## Homo sapiens ZNF791 (Zinc finger protein 791)

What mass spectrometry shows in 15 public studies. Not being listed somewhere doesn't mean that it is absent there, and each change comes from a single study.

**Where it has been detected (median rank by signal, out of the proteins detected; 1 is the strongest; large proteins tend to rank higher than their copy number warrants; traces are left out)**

NCI-H660 cells — no. 4000 of 9500 (1 study)
LNCaP cells — no. 4700 of 8800 (1 study)
HEK293 cells — no. 5300 of 7700 (1 study)
D283 Med cells — no. 6300 of 9600 (1 study)
MDA-MB-468 cells — no. 7200 of 11000 (1 study)

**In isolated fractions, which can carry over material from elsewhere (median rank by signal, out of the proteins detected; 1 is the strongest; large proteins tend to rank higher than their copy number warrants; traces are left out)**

HEK293T cells, microsomes — no. 430 of 5600 (1 study)

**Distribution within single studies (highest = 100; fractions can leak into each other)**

SUM185PE cells 100, HCC1599 cells 78, HCC1937 cells 75, MDA-MB-453 cells 72, down to MDA-MB-231 cells 55
fractions of HEK293T cells: microsomes 100, SEC61b-positive ER membrane vesicles 46, whole 41

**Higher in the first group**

covalent PIN1 inhibitor CL41 vs DMSO [cultured human cells]: 1.4× (n=2)
DMAG-17 (3 days) vs untreated [proliferative early-passage human IMR90 lung fibroblasts]: 1.8× (n=3)
8 uM Bortezomib (4 h) vs untreated, proliferative cells [human IMR90 lung fibroblasts]: 2.4× (n=4)
8 uM Bortezomib (4 h) vs untreated, senescent cells [human IMR90 lung fibroblasts]: 1.8× (n=4)
day 1 vs day 0 of neuronal differentiation [H9 human embryonic stem cells differentiating into induced neurons by NGN2 induction]: 1.6× (n=2)
day 2 vs day 0 of neuronal differentiation [H9 human embryonic stem cells differentiating into induced neurons by NGN2 induction]: 1.6× (n=2)
day 8 vs day 0 of neuronal differentiation [H9 human embryonic stem cells differentiating into induced neurons by NGN2 induction]: 1.4× (n=2)
day 10 vs day 0 of neuronal differentiation [H9 human embryonic stem cells differentiating into induced neurons by NGN2 induction]: 1.4× (n=2)
day 12 vs day 0 of neuronal differentiation [H9 human embryonic stem cells differentiating into induced neurons by NGN2 induction]: 1.6× (n=2)
day 14 of neuronal induction vs undifferentiated iPSCs [human iPSC-derived cells carrying doxycycline-inducible NGN2, cultured feeder-free]: 1.5× (n=3)

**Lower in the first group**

FBL knockdown vs scrambled control, 96 h [cultured human cells]: 1.5× (n=3)
auxin-induced UPF1 depletion (24 h) vs DMSO [human HCT116 cells with auxin-inducible degron-tagged UPF1]: 1.7× (n=4)
Inflachromene (5 days) vs untreated [proliferative early-passage human IMR90 lung fibroblasts]: 1.5× (n=3)
day 21 of neuronal differentiation vs undifferentiated iPSCs [human KOLF2.1J iPSCs differentiated into neurons in culture]: 2.5× (n=5)
differentiation day 3 (72 h) vs proliferating myoblasts (day -1) [immortalized human KM155C25 skeletal muscle satellite cells]: 1.6× (n=3)
differentiation day 4 (96 h) vs proliferating myoblasts (day -1) [immortalized human KM155C25 skeletal muscle satellite cells]: 1.7× (n=3)
compound T (48 h) vs DMSO [human LNCaP cells]: 4.5× (n=3)
PROTAC 5a1 plus PROTAC 43 (100 nM each, 5 h) vs DMSO [human MV4-11 leukemia cells]: 1.6× (n=4)

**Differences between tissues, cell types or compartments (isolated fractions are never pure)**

microsomes vs cell lysate [human HEK293T cells expressing cleavable epitope-tagged SEC61b]: 2.4× higher (n=3)